Rattus norvegicus Klk9 (Submandibular glandular kallikrein-9)

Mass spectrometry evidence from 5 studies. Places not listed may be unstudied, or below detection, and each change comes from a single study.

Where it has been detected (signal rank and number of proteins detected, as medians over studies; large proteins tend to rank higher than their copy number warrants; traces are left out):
urine  rank 3 of 1900 (1 study)
prostate  rank 8 of 3900 (1 study)
submandibular gland  rank 13 of 4700 (1 study)
saliva  rank 160 of 360 (1 study)

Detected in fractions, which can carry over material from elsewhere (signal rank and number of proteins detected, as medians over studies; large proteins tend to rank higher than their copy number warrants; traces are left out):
urine, extracellular vesicles  rank 62 of 410 (1 study)